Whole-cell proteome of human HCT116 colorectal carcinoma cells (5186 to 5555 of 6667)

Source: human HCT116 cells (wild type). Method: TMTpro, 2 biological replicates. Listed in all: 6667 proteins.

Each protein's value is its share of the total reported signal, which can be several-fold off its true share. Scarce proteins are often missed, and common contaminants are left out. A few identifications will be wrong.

| gene | accession | protein name | amount (ppm) |
| --- | --- | --- | --- |
| CLIC3 | O95833 | Chloride intracellular channel protein 3 | 18 |
| LONP2 | Q86WA8 | Lon protease homolog 2, peroxisomal | 18 |
| C15orf40 | Q8WUR7 | UPF0235 protein C15orf40 | 18 |
| MED20 | Q9H944 | Mediator of RNA polymerase II transcription subunit 20 | 18 |
| SPTY2D1 | Q68D10 | Protein SPT2 homolog | 18 |
| MAP7D1 | Q3KQU3 | MAP7 domain-containing protein 1 | 18 |
| RBSN | Q9H1K0 | Rabenosyn-5 | 18 |
| STEAP2 | Q8NFT2 | Metalloreductase STEAP2 | 18 |
| TMEM237 | Q96Q45 | Transmembrane protein 237 | 18 |
| ARMC9 | Q7Z3E5 | LisH domain-containing protein ARMC9 | 18 |
| APPL2 | Q8NEU8 | DCC-interacting protein 13-beta | 18 |
| TRIM36 | Q9NQ86 | E3 ubiquitin-protein ligase TRIM36 | 18 |
| TMCO6 | Q96DC7 | Transmembrane and coiled-coil domain-containing protein 6 | 18 |
| ERCC5 | P28715 | DNA excision repair protein ERCC-5 | 18 |
| RAD1 | O60671 | Cell cycle checkpoint protein RAD1 | 18 |
| MAU2 | Q9Y6X3 | MAU2 chromatid cohesion factor homolog | 18 |
| PCBP4 | P57723 | Poly(rC)-binding protein 4 | 18 |
| ZCCHC17 | Q9NP64 | Zinc finger CCHC domain-containing protein 17 | 18 |
| NDOR1 | Q9UHB4 | NADPH-dependent diflavin oxidoreductase 1 | 18 |
| LIN9 | Q5TKA1 | Protein lin-9 homolog | 18 |
| BIN3 | Q9NQY0 | Bridging integrator 3 | 18 |
| POP4 | O95707 | Ribonuclease P protein subunit p29 | 18 |
| SCAP | Q12770 | Sterol regulatory element-binding protein cleavage-activating protein | 18 |
| NUDT16 | Q96DE0 | U8 snoRNA-decapping enzyme | 18 |
| CMIP | Q8IY22 | C-Maf-inducing protein | 18 |
| ITFG1 | Q8TB96 | T-cell immunomodulatory protein | 18 |
| UBE2A | P49459 | Ubiquitin-conjugating enzyme E2 A | 18 |
| TATDN2 | Q93075 | 3'-5' RNA nuclease TATDN2 | 18 |
| UBE2E2 | Q96LR5 | Ubiquitin-conjugating enzyme E2 E2 | 18 |
| FUNDC2 | Q9BWH2 | FUN14 domain-containing protein 2 | 18 |
| PDK3 | Q15120 | [Pyruvate dehydrogenase (acetyl-transferring)] kinase isozyme 3, mitochondrial | 18 |
| GLB1L2 | Q8IW92 | Beta-galactosidase-1-like protein 2 | 18 |
| PITHD1 | Q9GZP4 | PITH domain-containing protein 1 | 18 |
| SIX4 | Q9UIU6 | Homeobox protein SIX4 | 18 |
| R3HDM2 | Q9Y2K5 | R3H domain-containing protein 2 | 18 |
| PEAK1 | Q9H792 | Inactive tyrosine-protein kinase PEAK1 | 18 |
| SEL1L3 | Q68CR1 | Protein sel-1 homolog 3 | 18 |
| XIAP | P98170 | E3 ubiquitin-protein ligase XIAP | 18 |
| BSDC1 | Q9NW68 | BSD domain-containing protein 1 | 18 |
| METTL5 | Q9NRN9 | rRNA N(6)-adenosine-methyltransferase METTL5 | 18 |
| BRI3BP | Q8WY22 | BRI3-binding protein | 18 |
| FBXO9 | Q9UK97 | F-box only protein 9 | 18 |
| POM121C | A8CG34 | Nuclear envelope pore membrane protein POM 121C | 18 |
| TOR2A | Q5JU69 | Torsin-2A | 18 |
| CDC26 | Q8NHZ8 | Anaphase-promoting complex subunit CDC26 | 18 |
| SCLT1 | Q96NL6 | Sodium channel and clathrin linker 1 | 18 |
| MACO1 | Q8N5G2 | Macoilin | 18 |
| NDUFC1 | O43677 | NADH dehydrogenase [ubiquinone] 1 subunit C1, mitochondrial | 18 |
| RCE1 | Q9Y256 | CAAX prenyl protease 2 | 18 |
| RRP8 | O43159 | Ribosomal RNA-processing protein 8 | 18 |
| ACOT8 | O14734 | Acyl-coenzyme A thioesterase 8 | 18 |
| BAD | Q92934 | Bcl2-associated agonist of cell death | 18 |
| WDCP | Q9H6R7 | WD repeat and coiled-coil-containing protein | 17 |
| TDRKH | Q9Y2W6 | Tudor and KH domain-containing protein | 17 |
| RSRC1 | Q96IZ7 | Serine/Arginine-related protein 53 | 17 |
| SAMD1 | Q6SPF0 | Sterile alpha motif domain-containing protein 1 | 17 |
| CDC45 | O75419 | Cell division control protein 45 homolog | 17 |
| PABIR2 | Q7Z309 | PABIR family member 2 | 17 |
| CRACR2A | Q9BSW2 | EF-hand calcium-binding domain-containing protein 4B | 17 |
| C1orf122 | Q6ZSJ8 | Uncharacterized protein C1orf122 | 17 |
| ARID3A | Q99856 | AT-rich interactive domain-containing protein 3A | 17 |
| NDUFB4 | O95168 | NADH dehydrogenase [ubiquinone] 1 beta subcomplex subunit 4 | 17 |
| ADIPOR1 | Q96A54 | Adiponectin receptor protein 1 | 17 |
| FAM161A | Q3B820 | Protein FAM161A | 17 |
| BRMS1L | Q5PSV4 | Breast cancer metastasis-suppressor 1-like protein | 17 |
| ANKIB1 | Q9P2G1 | Ankyrin repeat and IBR domain-containing protein 1 | 17 |
| TBC1D13 | Q9NVG8 | TBC1 domain family member 13 | 17 |
| TAB2 | Q9NYJ8 | TGF-beta-activated kinase 1 and MAP3K7-binding protein 2 | 17 |
| CEP250 | Q9BV73 | Centrosome-associated protein CEP250 | 17 |
| UFC1 | Q9Y3C8 | Ubiquitin-fold modifier-conjugating enzyme 1 | 17 |
| BIRC5 | O15392 | Baculoviral IAP repeat-containing protein 5 | 17 |
| ST3GAL4 | Q11206 | CMP-N-acetylneuraminate-beta-galactosamide-alpha-2,3-sialyltransferase 4 | 17 |
| ITPR1 | Q14643 | Inositol 1,4,5-trisphosphate-gated calcium channel ITPR1 | 17 |
| DTL | Q9NZJ0 | Denticleless protein homolog | 17 |
| PALM | O75781 | Paralemmin-1 | 17 |
| RBL1 | P28749 | Retinoblastoma-like protein 1 | 17 |
| HMGN5 | P82970 | High mobility group nucleosome-binding domain-containing protein 5 | 17 |
| PLIN2 | Q99541 | Perilipin-2 | 17 |
| SMTN | P53814 | Smoothelin | 17 |
| QPCTL | Q9NXS2 | Glutaminyl-peptide cyclotransferase-like protein | 17 |
| SDC1 | P18827 | Syndecan-1 | 17 |
| UPF3B | Q9BZI7 | Regulator of nonsense transcripts 3B | 17 |
| STK17B | O94768 | Serine/threonine-protein kinase 17B | 17 |
| CUL9 | Q8IWT3 | Cullin-9 | 17 |
| TUBGCP5 | Q96RT8 | Gamma-tubulin complex component 5 | 17 |
| ZNF800 | Q2TB10 | Zinc finger protein 800 | 17 |
| TBL1X | O60907 | F-box-like/WD repeat-containing protein TBL1X | 17 |
| WDR91 | A4D1P6 | WD repeat-containing protein 91 | 17 |
| AGAP1 | Q9UPQ3 | Arf-GAP with GTPase, ANK repeat and PH domain-containing protein 1 | 17 |
| CRY1 | Q16526 | Cryptochrome-1 | 17 |
| STX8 | Q9UNK0 | Syntaxin-8 | 17 |
| SIPA1L3 | O60292 | Signal-induced proliferation-associated 1-like protein 3 | 17 |
| HPS5 | Q9UPZ3 | BLOC-2 complex member HPS5 | 17 |
| HUS1 | O60921 | Checkpoint protein HUS1 | 17 |
| CNTRL | Q7Z7A1 | Centriolin | 17 |
| SLC12A6 | Q9UHW9 | Solute carrier family 12 member 6 | 17 |
| AP3M2 | P53677 | AP-3 complex subunit mu-2 | 17 |
| CDR2L | Q86X02 | Cerebellar degeneration-related protein 2-like | 17 |
| ITPK1 | Q13572 | Inositol-tetrakisphosphate 1-kinase | 17 |
| TBCK | Q8TEA7 | TBC domain-containing protein kinase-like protein | 17 |
| GGNBP2 | Q9H3C7 | Gametogenetin-binding protein 2 | 17 |
| MED22 | Q15528 | Mediator of RNA polymerase II transcription subunit 22 | 17 |
| FUT8 | Q9BYC5 | Alpha-(1,6)-fucosyltransferase | 17 |
| COMMD6 | Q7Z4G1 | COMM domain-containing protein 6 | 17 |
| UQCC4 | Q4G0I0 | Ubiquinol-cytochrome c reductase complex assembly factor 4 | 17 |
| EMB | Q6PCB8 | Embigin | 17 |
| RALB | P11234 | Ras-related protein Ral-B | 17 |
| AKTIP | Q9H8T0 | AKT-interacting protein | 17 |
| UBXN2B | Q14CS0 | UBX domain-containing protein 2B | 17 |
| POLR3H | Q9Y535 | DNA-directed RNA polymerase III subunit RPC8 | 17 |
| APAF1 | O14727 | Apoptotic protease-activating factor 1 | 17 |
| PDE4DIP | Q5VU43 | Myomegalin | 17 |
| UBE2Q1 | Q7Z7E8 | Ubiquitin-conjugating enzyme E2 Q1 | 17 |
| LIMCH1 | Q9UPQ0 | LIM and calponin homology domains-containing protein 1 | 17 |
| TMOD2 | Q9NZR1 | Tropomodulin-2 | 17 |
| TBC1D8 | O95759 | TBC1 domain family member 8 | 17 |
| LDB1 | Q86U70 | LIM domain-binding protein 1 | 17 |
| MICAL2 | O94851 | [F-actin]-monooxygenase MICAL2 | 17 |
| SLC5A6 | Q9Y289 | Sodium-dependent multivitamin transporter | 17 |
| LGALS8 | O00214 | Galectin-8 | 17 |
| SH3RF1 | Q7Z6J0 | E3 ubiquitin-protein ligase SH3RF1 | 17 |
| ZBTB40 | Q9NUA8 | Zinc finger and BTB domain-containing protein 40 | 17 |
| PPM1H | Q9ULR3 | Protein phosphatase 1H | 17 |
| ALG9 | Q9H6U8 | Alpha-1,2-mannosyltransferase ALG9 | 17 |
| CENPQ | Q7L2Z9 | Centromere protein Q | 17 |
| FAM193A | P78312 | Protein FAM193A | 17 |
| HLA-B | P01889 | HLA class I histocompatibility antigen, B alpha chain | 17 |
| RALA | P11233 | Ras-related protein Ral-A | 17 |
| WDR37 | Q9Y2I8 | WD repeat-containing protein 37 | 17 |
| TADA2B | Q86TJ2 | Transcriptional adapter 2-beta | 16 |
| TRMU | O75648 | Mitochondrial tRNA-specific 2-thiouridylase 1 | 16 |
| MRFAP1 | Q9Y605 | MORF4 family-associated protein 1 | 16 |
| EIF4EBP1 | Q13541 | Eukaryotic translation initiation factor 4E-binding protein 1 | 16 |
| DNMT3A | Q9Y6K1 | DNA (cytosine-5)-methyltransferase 3A | 16 |
| TTC33 | Q6PID6 | Tetratricopeptide repeat protein 33 | 16 |
| MAPKAP1 | Q9BPZ7 | Target of rapamycin complex 2 subunit MAPKAP1 | 16 |
| PEX13 | Q92968 | Peroxisomal membrane protein PEX13 | 16 |
| ZMIZ1 | Q9ULJ6 | Zinc finger MIZ domain-containing protein 1 | 16 |
| CCS | O14618 | Copper chaperone for superoxide dismutase | 16 |
| NR2F6 | P10588 | Nuclear receptor subfamily 2 group F member 6 | 16 |
| STK11IP | Q8N1F8 | Serine/threonine-protein kinase 11-interacting protein | 16 |
| UCKL1 | Q9NWZ5 | Uridine-cytidine kinase-like 1 | 16 |
| CEP152 | O94986 | Centrosomal protein of 152 kDa | 16 |
| COMMD2 | Q86X83 | COMM domain-containing protein 2 | 16 |
| GNA12 | Q03113 | Guanine nucleotide-binding protein subunit alpha-12 | 16 |
| PTP4A1 | Q93096 | Protein tyrosine phosphatase type IVA 1 | 16 |
| TRPM7 | Q96QT4 | Transient receptor potential cation channel subfamily M member 7 | 16 |
| NDUFAF3 | Q9BU61 | NADH dehydrogenase [ubiquinone] 1 alpha subcomplex assembly factor 3 | 16 |
| CEP135 | Q66GS9 | Centrosomal protein of 135 kDa | 16 |
| TP53I11 | O14683 | Tumor protein p53-inducible protein 11 | 16 |
| HS6ST2 | Q96MM7 | Heparan-sulfate 6-O-sulfotransferase 2 | 16 |
| ZNHIT6 | Q9NWK9 | Box C/D snoRNA protein 1 | 16 |
| PDE8A | O60658 | High affinity cAMP-specific and IBMX-insensitive 3',5'-cyclic phosphodiesterase 8A | 16 |
| LYSMD2 | Q8IV50 | LysM and putative peptidoglycan-binding domain-containing protein 2 | 16 |
| UQCRQ | O14949 | Cytochrome b-c1 complex subunit 8 | 16 |
| ZBTB33 | Q86T24 | Transcriptional regulator Kaiso | 16 |
| RMDN2 | Q96LZ7 | Regulator of microtubule dynamics protein 2 | 16 |
| MTERF1 | Q99551 | Transcription termination factor 1, mitochondrial | 16 |
| DHX34 | Q14147 | Probable ATP-dependent RNA helicase DHX34 | 16 |
| LAMB3 | Q13751 | Laminin subunit beta-3 | 16 |
| CUX1 | P39880 | Homeobox protein cut-like 1 | 16 |
| CENPU | Q71F23 | Centromere protein U | 16 |
| CSNK1G1 | Q9HCP0 | Casein kinase I isoform gamma-1 | 16 |
| UBE2J2 | Q8N2K1 | Ubiquitin-conjugating enzyme E2 J2 | 16 |
| OXSM | Q9NWU1 | 3-oxoacyl-[acyl-carrier-protein] synthase, mitochondrial | 16 |
| LRCH3 | Q96II8 | DISP complex protein LRCH3 | 16 |
| DTNBP1 | Q96EV8 | Dysbindin | 16 |
| NGLY1 | Q96IV0 | Peptide-N(4)-(N-acetyl-beta-glucosaminyl)asparagine amidase | 16 |
| MON1B | Q7L1V2 | Vacuolar fusion protein MON1 homolog B | 16 |
| JMY | Q8N9B5 | Junction-mediating and -regulatory protein | 16 |
| DNAJB2 | P25686 | DnaJ homolog subfamily B member 2 | 16 |
| C1orf52 | Q8N6N3 | UPF0690 protein C1orf52 | 16 |
| ZHX1 | Q9UKY1 | Zinc fingers and homeoboxes protein 1 | 16 |
| RIPOR1 | Q6ZS17 | Rho family-interacting cell polarization regulator 1 | 16 |
| SNX18 | Q96RF0 | Sorting nexin-18 | 16 |
| IFT140 | Q96RY7 | Intraflagellar transport protein 140 homolog | 16 |
| PSENEN | Q9NZ42 | Gamma-secretase subunit PEN-2 | 16 |
| ESS2 | Q96DF8 | Splicing factor ESS-2 homolog | 16 |
| KLHDC8B | Q8IXV7 | Kelch domain-containing protein 8B | 16 |
| PIP4P2 | Q8N4L2 | Type 2 phosphatidylinositol 4,5-bisphosphate 4-phosphatase | 16 |
| IRF2 | P14316 | Interferon regulatory factor 2 | 16 |
| COMMD1 | Q8N668 | COMM domain-containing protein 1 | 16 |
| COMTD1 | Q86VU5 | Catechol O-methyltransferase domain-containing protein 1 | 16 |
| TTC7A | Q9ULT0 | Tetratricopeptide repeat protein 7A | 16 |
| INTS15 | Q96N11 | Integrator complex subunit 15 | 16 |
| PRKAR1B | P31321 | cAMP-dependent protein kinase type I-beta regulatory subunit | 16 |
| PLSCR3 | Q9NRY6 | Phospholipid scramblase 3 | 16 |
| TMEM101 | Q96IK0 | Transmembrane protein 101 | 16 |
| FAS | P25445 | Tumor necrosis factor receptor superfamily member 6 | 16 |
| RNASEH1 | O60930 | Ribonuclease H1 | 16 |
| LAMTOR2 | Q9Y2Q5 | Ragulator complex protein LAMTOR2 | 16 |
| BRINP3 | Q76B58 | BMP/retinoic acid-inducible neural-specific protein 3 | 16 |
| PLBD2 | Q8NHP8 | Putative phospholipase B-like 2 | 16 |
| RPS6KC1 | Q96S38 | Ribosomal protein S6 kinase delta-1 | 16 |
| NEO1 | Q92859 | Neogenin | 16 |
| SDE2 | Q6IQ49 | Splicing regulator SDE2 | 16 |
| ASF1B | Q9NVP2 | Histone chaperone ASF1B | 16 |
| CDK13 | Q14004 | Cyclin-dependent kinase 13 | 16 |
| PRKAB2 | O43741 | 5'-AMP-activated protein kinase subunit beta-2 | 16 |
| MSL1 | Q68DK7 | Male-specific lethal 1 homolog | 16 |
| FRAS1 | Q86XX4 | Extracellular matrix organizing protein FRAS1 | 16 |
| RALGPS2 | Q86X27 | Ras-specific guanine nucleotide-releasing factor RalGPS2 | 16 |
| SYNJ1 | O43426 | Synaptojanin-1 | 16 |
| TIPIN | Q9BVW5 | TIMELESS-interacting protein | 16 |
| PMVK | Q15126 | Phosphomevalonate kinase | 16 |
| ZNF292 | O60281 | Zinc finger protein 292 | 16 |
| TMEM70 | Q9BUB7 | Transmembrane protein 70, mitochondrial | 16 |
| PHF14 | O94880 | PHD finger protein 14 | 16 |
| MAN1A1 | P33908 | Mannosyl-oligosaccharide 1,2-alpha-mannosidase IA | 16 |
| CRTC3 | Q6UUV7 | CREB-regulated transcription coactivator 3 | 16 |
| POLR1F | Q3B726 | DNA-directed RNA polymerase I subunit RPA43 | 16 |
| PLAU | P00749 | Urokinase-type plasminogen activator | 16 |
| NSD1 | Q96L73 | Histone-lysine N-methyltransferase, H3 lysine-36 specific | 16 |
| C1orf198 | Q9H425 | Uncharacterized protein C1orf198 | 15 |
| CCDC59 | Q9P031 | Thyroid transcription factor 1-associated protein 26 | 15 |
| EMC7 | Q9NPA0 | Endoplasmic reticulum membrane protein complex subunit 7 | 15 |
| BLOC1S2 | Q6QNY1 | Biogenesis of lysosome-related organelles complex 1 subunit 2 | 15 |
| PTOV1 | Q86YD1 | Prostate tumor-overexpressed gene 1 protein | 15 |
| TIMM17A | Q99595 | Mitochondrial import inner membrane translocase subunit Tim17-A | 15 |
| DCAKD | Q8WVC6 | Dephospho-CoA kinase domain-containing protein | 15 |
| PPP1CA | P62136 | Serine/threonine-protein phosphatase PP1-alpha catalytic subunit | 15 |
| EFCAB7 | A8K855 | EF-hand calcium-binding domain-containing protein 7 | 15 |
| CEP55 | Q53EZ4 | Centrosomal protein of 55 kDa | 15 |
| SERF2 | P84101 | Small EDRK-rich factor 2 | 15 |
| LPGAT1 | Q92604 | Acyl-CoA:lysophosphatidylglycerol acyltransferase 1 | 15 |
| DCP1B | Q8IZD4 | mRNA-decapping enzyme 1B | 15 |
| PNPLA8 | Q9NP80 | Calcium-independent phospholipase A2-gamma | 15 |
| PASK | Q96RG2 | PAS domain-containing serine/threonine-protein kinase | 15 |
| GOLPH3L | Q9H4A5 | Golgi phosphoprotein 3-like | 15 |
| LRP8 | Q14114 | Low-density lipoprotein receptor-related protein 8 | 15 |
| PHF2 | O75151 | Lysine-specific demethylase PHF2 | 15 |
| PHKG2 | P15735 | Phosphorylase b kinase gamma catalytic chain, liver/testis isoform | 15 |
| KIF5C | O60282 | Kinesin heavy chain isoform 5C | 15 |
| SPCS1 | Q9Y6A9 | Signal peptidase complex subunit 1 | 15 |
| ETV3 | P41162 | ETS translocation variant 3 | 15 |
| MIF4GD | A9UHW6 | MIF4G domain-containing protein | 15 |
| NSUN6 | Q8TEA1 | tRNA (cytosine(72)-C(5))-methyltransferase NSUN6 | 15 |
| PPP3CB | P16298 | Serine/threonine-protein phosphatase 2B catalytic subunit beta isoform | 15 |
| RBFOX2 | O43251 | RNA binding protein fox-1 homolog 2 | 15 |
| KDM4B | O94953 | Lysine-specific demethylase 4B | 15 |
| CENPX | A8MT69 | Centromere protein X | 15 |
| MGAT4B | Q9UQ53 | Alpha-1,3-mannosyl-glycoprotein 4-beta-N-acetylglucosaminyltransferase B | 15 |
| TMEM97 | Q5BJF2 | Sigma intracellular receptor 2 | 15 |
| MYO9A | B2RTY4 | Unconventional myosin-IXa | 15 |
| TESC | Q96BS2 | Calcineurin B homologous protein 3 | 15 |
| RFX3 | P48380 | Transcription factor RFX3 | 15 |
| HSPA6 | P17066 | Heat shock 70 kDa protein 6 | 15 |
| TDG | Q13569 | G/T mismatch-specific thymine DNA glycosylase | 15 |
| CEP128 | Q6ZU80 | Centrosomal protein of 128 kDa | 15 |
| LEO1 | Q8WVC0 | RNA polymerase-associated protein LEO1 | 15 |
| FCF1 | Q9Y324 | rRNA-processing protein FCF1 homolog | 15 |
| PPP2CB | P62714 | Serine/threonine-protein phosphatase 2A catalytic subunit beta isoform | 15 |
| LAMTOR3 | Q9UHA4 | Ragulator complex protein LAMTOR3 | 15 |
| LIN54 | Q6MZP7 | Protein lin-54 homolog | 15 |
| RPL36A | P83881 | Large ribosomal subunit protein eL42 | 15 |
| CDCA5 | Q96FF9 | Sororin | 15 |
| TRMT10A | Q8TBZ6 | tRNA methyltransferase 10 homolog A | 15 |
| NDUFA3 | O95167 | NADH dehydrogenase [ubiquinone] 1 alpha subcomplex subunit 3 | 15 |
| GTPBP6 | O43824 | Putative GTP-binding protein 6 | 15 |
| LRATD2 | Q96KN1 | Protein LRATD2 | 15 |
| CDKN1A | P38936 | Cyclin-dependent kinase inhibitor 1 | 15 |
| HYI | Q5T013 | Putative hydroxypyruvate isomerase | 15 |
| UBL5 | Q9BZL1 | Ubiquitin-like protein 5 | 15 |
| USP4 | Q13107 | Ubiquitin carboxyl-terminal hydrolase 4 | 15 |
| TAF9 | Q16594 | Transcription initiation factor TFIID subunit 9 | 15 |
| PPFIA3 | O75145 | Liprin-alpha-3 | 15 |
| FAAP100 | Q0VG06 | Fanconi anemia core complex-associated protein 100 | 15 |
| SEMA3C | Q99985 | Semaphorin-3C | 15 |
| PDK1 | Q15118 | [Pyruvate dehydrogenase (acetyl-transferring)] kinase isozyme 1, mitochondrial | 15 |
| LDLR | P01130 | Low-density lipoprotein receptor | 15 |
| PSMC3IP | Q9P2W1 | Homologous-pairing protein 2 homolog | 15 |
| PLAUR | Q03405 | Urokinase plasminogen activator surface receptor | 15 |
| CHTOP | Q9Y3Y2 | Chromatin target of PRMT1 protein | 15 |
| BET1L | Q9NYM9 | BET1-like protein | 15 |
| TBC1D9 | Q6ZT07 | TBC1 domain family member 9 | 15 |
| MAP3K2 | Q9Y2U5 | Mitogen-activated protein kinase kinase kinase 2 | 15 |
| TBC1D17 | Q9HA65 | TBC1 domain family member 17 | 15 |
| SIRT5 | Q9NXA8 | NAD-dependent protein deacylase sirtuin-5, mitochondrial | 15 |
| ZNF593 | O00488 | Zinc finger protein 593 | 15 |
| CXXC5 | Q7LFL8 | CXXC-type zinc finger protein 5 | 15 |
| HAUS1 | Q96CS2 | HAUS augmin-like complex subunit 1 | 15 |
| MMTAG2 | Q9BU76 | Multiple myeloma tumor-associated protein 2 | 15 |
| SIPA1 | Q96FS4 | Signal-induced proliferation-associated protein 1 | 15 |
| SCAPER | Q9BY12 | S phase cyclin A-associated protein in the endoplasmic reticulum | 15 |
| PTDSS2 | Q9BVG9 | Phosphatidylserine synthase 2 | 15 |
| BLOC1S1 | P78537 | Biogenesis of lysosome-related organelles complex 1 subunit 1 | 15 |
| TYSND1 | Q2T9J0 | Peroxisomal leader peptide-processing protease | 15 |
| ANKRD44 | Q8N8A2 | Serine/threonine-protein phosphatase 6 regulatory ankyrin repeat subunit B | 15 |
| ARAP3 | Q8WWN8 | Arf-GAP with Rho-GAP domain, ANK repeat and PH domain-containing protein 3 | 14 |
| GINS1 | Q14691 | DNA replication complex GINS protein PSF1 | 14 |
| YIF1B | Q5BJH7 | Protein YIF1B | 14 |
| DNAJC5 | Q9H3Z4 | DnaJ homolog subfamily C member 5 | 14 |
| WWTR1 | Q9GZV5 | WW domain-containing transcription regulator protein 1 | 14 |
| WDSUB1 | Q8N9V3 | WD repeat, SAM and U-box domain-containing protein 1 | 14 |
| MAN2C1 | Q9NTJ4 | Alpha-mannosidase 2C1 | 14 |
| CENPE | Q02224 | Centromere-associated protein E | 14 |
| ATF2 | P15336 | Cyclic AMP-dependent transcription factor ATF-2 | 14 |
| SMYD4 | Q8IYR2 | Protein-lysine N-methyltransferase SMYD4 | 14 |
| EP300 | Q09472 | Histone acetyltransferase p300 | 14 |
| MEAK7 | Q6P9B6 | MTOR-associated protein MEAK7 | 14 |
| PITPNC1 | Q9UKF7 | Cytoplasmic phosphatidylinositol transfer protein 1 | 14 |
| GSDME | O60443 | Gasdermin-E | 14 |
| NEIL2 | Q969S2 | Endonuclease 8-like 2 | 14 |
| THEM6 | Q8WUY1 | Protein THEM6 | 14 |
| GMEB2 | Q9UKD1 | Glucocorticoid modulatory element-binding protein 2 | 14 |
| PRKACB | P22694 | cAMP-dependent protein kinase catalytic subunit beta | 14 |
| ATP7A | Q04656 | Copper-transporting ATPase 1 | 14 |
| UXS1 | Q8NBZ7 | UDP-glucuronic acid decarboxylase 1 | 14 |
| MCTS2 | A0A3B3IRV3 | Malignant T-cell-amplified sequence 2 | 14 |
| USP27X | A6NNY8 | Ubiquitin carboxyl-terminal hydrolase 27 | 14 |
| UBE2B | P63146 | Ubiquitin-conjugating enzyme E2 B | 14 |
| MZT2B | Q6NZ67 | Mitotic-spindle organizing protein 2B | 14 |
| ARL6IP1 | Q15041 | ADP-ribosylation factor-like protein 6-interacting protein 1 | 14 |
| PARP12 | Q9H0J9 | Protein mono-ADP-ribosyltransferase PARP12 | 14 |
| ACP2 | P11117 | Lysosomal acid phosphatase | 14 |
| BRPF1 | P55201 | Peregrin | 14 |
| OIP5 | O43482 | Protein Mis18-beta | 14 |
| R3HDM1 | Q15032 | R3H domain-containing protein 1 | 14 |
| BRD9 | Q9H8M2 | Bromodomain-containing protein 9 | 14 |
| EPN2 | O95208 | Epsin-2 | 14 |
| SUPT7L | O94864 | STAGA complex 65 subunit gamma | 14 |
| NDRG2 | Q9UN36 | Protein NDRG2 | 14 |
| GPAM | Q9HCL2 | Glycerol-3-phosphate acyltransferase 1, mitochondrial | 14 |
| GAS6 | Q14393 | Growth arrest-specific protein 6 | 14 |
| TRIM65 | Q6PJ69 | E3 ubiquitin-protein ligase TRIM65 | 14 |
| LARP6 | Q9BRS8 | La-related protein 6 | 14 |
| PHF21A | Q96BD5 | PHD finger protein 21A | 14 |
| CENPB | P07199 | Major centromere autoantigen B | 14 |
| TM9SF1 | O15321 | Transmembrane 9 superfamily member 1 | 14 |
| ARG2 | P78540 | Arginase-2, mitochondrial | 14 |
| AP1S3 | Q96PC3 | AP-1 complex subunit sigma-3 | 14 |
| H3-7 | Q5TEC6 | Histone H3-7 | 14 |
| SENP2 | Q9HC62 | Sentrin-specific protease 2 | 14 |
| RAB24 | Q969Q5 | Ras-related protein Rab-24 | 14 |
| UBXN2A | P68543 | UBX domain-containing protein 2A | 14 |
| ITPR2 | Q14571 | Inositol 1,4,5-trisphosphate-gated calcium channel ITPR2 | 14 |
| ZBTB21 | Q9ULJ3 | Zinc finger and BTB domain-containing protein 21 | 14 |
| GTPBP2 | Q9BX10 | GTP-binding protein 2 | 14 |
| ZNF28 | P17035 | Zinc finger protein 28 | 14 |
| TMEM115 | Q12893 | Transmembrane protein 115 | 14 |
| TMT1B | Q6UX53 | Thiol S-methyltransferase TMT1B | 14 |
| SLC1A4 | P43007 | Neutral amino acid transporter A | 14 |
| SRSF2 | Q01130 | Serine/arginine-rich splicing factor 2 | 14 |
| FRMD6 | Q96NE9 | FERM domain-containing protein 6 | 14 |
| NAB1 | Q13506 | NGFI-A-binding protein 1 | 14 |
| SLC27A1 | Q6PCB7 | Long-chain fatty acid transport protein 1 | 14 |
| ING1 | Q9UK53 | Inhibitor of growth protein 1 | 14 |
| ZNF609 | O15014 | Zinc finger protein 609 | 14 |
| TBPL1 | P62380 | TATA box-binding protein-like 1 | 14 |
| ATG2A | Q2TAZ0 | Autophagy-related protein 2 homolog A | 14 |
| TMED1 | Q13445 | Transmembrane emp24 domain-containing protein 1 | 14 |
| LRCH4 | O75427 | Leucine-rich repeat and calponin homology domain-containing protein 4 | 14 |
| DGKH | Q86XP1 | Diacylglycerol kinase eta | 14 |
| GEN1 | Q17RS7 | Flap endonuclease GEN homolog 1 | 14 |
| CCDC97 | Q96F63 | Coiled-coil domain-containing protein 97 | 14 |
| SFXN3 | Q9BWM7 | Sideroflexin-3 | 14 |
| KIF16B | Q96L93 | Kinesin-like protein KIF16B | 14 |
| SPICE1 | Q8N0Z3 | Spindle and centriole-associated protein 1 | 14 |
| CCM2 | Q9BSQ5 | Cerebral cavernous malformations 2 protein | 14 |
| MRPL54 | Q6P161 | Large ribosomal subunit protein mL54 | 14 |
| TBC1D22A | Q8WUA7 | TBC1 domain family member 22A | 14 |
| SNRNP35 | Q16560 | U11/U12 small nuclear ribonucleoprotein 35 kDa protein | 14 |
| PLP2 | Q04941 | Proteolipid protein 2 | 14 |
| TRAPPC2L | Q9UL33 | Trafficking protein particle complex subunit 2-like protein | 14 |
| ZFHX3 | Q15911 | Zinc finger homeobox protein 3 | 14 |
| AFF4 | Q9UHB7 | AF4/FMR2 family member 4 | 14 |
| RETREG2 | Q8NC44 | Reticulophagy regulator 2 | 14 |
| DNAH17 | Q9UFH2 | Dynein axonemal heavy chain 17 | 13 |
| DNAJC14 | Q6Y2X3 | DnaJ homolog subfamily C member 14 | 13 |
| MTHFR | P42898 | Methylenetetrahydrofolate reductase (NADPH) | 13 |